Title: Proteins captured by a retinal-based ALDH activity probe in human MDA-MB-231 breast cancer cells

MDA-MB-231 triple-negative breast cancer cells were treated in culture with STA-181, an alkyne-tagged activity-based probe modelled on retinal that reacts covalently with active aldehyde dehydrogenases (ALDHs), or with DMSO vehicle alone. Lysates were clicked to biotin-azide, and labelled proteins were pulled down on avidin beads and identified by label-free mass spectrometry. Retinaldehyde dehydrogenases (ALDH1A1, ALDH1A2, ALDH1A3) convert retinal to all-trans retinoic acid, which controls cell differentiation. Proteins richer in the probe samples are candidate probe targets, while those equal in both are background binders of the beads.

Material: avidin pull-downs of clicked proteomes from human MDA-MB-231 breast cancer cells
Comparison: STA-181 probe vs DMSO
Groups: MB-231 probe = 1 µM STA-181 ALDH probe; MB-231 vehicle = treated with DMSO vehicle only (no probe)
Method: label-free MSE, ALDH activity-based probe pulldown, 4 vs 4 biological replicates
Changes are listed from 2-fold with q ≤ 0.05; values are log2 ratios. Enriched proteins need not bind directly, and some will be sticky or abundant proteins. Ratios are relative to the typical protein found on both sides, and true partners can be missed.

Of 18 proteins tested, 3 were enriched.

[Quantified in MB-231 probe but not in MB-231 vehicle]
Symbol	Replicates detected
CKAP4	4/4
VDAC2	4/4
SLC25A5	4/4

No aldehyde dehydrogenase is among the probe-enriched proteins in this line; the three enriched proteins are membrane proteins of mitochondria (VDAC2, the ADP/ATP carrier SLC25A5) and of the endoplasmic reticulum (CKAP4). These are most likely off-targets of the reactive probe, not retinoic acid-producing enzymes.